== N-Eicosanoyl ethanolamine ==

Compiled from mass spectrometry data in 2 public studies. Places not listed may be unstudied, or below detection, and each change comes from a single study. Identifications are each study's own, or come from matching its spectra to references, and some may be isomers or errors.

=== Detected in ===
* feces (Homo sapiens); 1 study
* cerebral cortex (Mus musculus); 1 study

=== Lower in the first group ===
* age 2 months vs birth, in feces of infants and young children: 22× (n=40)
* age 6 months vs birth, in feces of infants and young children: 17× (n=40)
* age 24 months vs birth, in feces of infants and young children: 6.2× (n=40)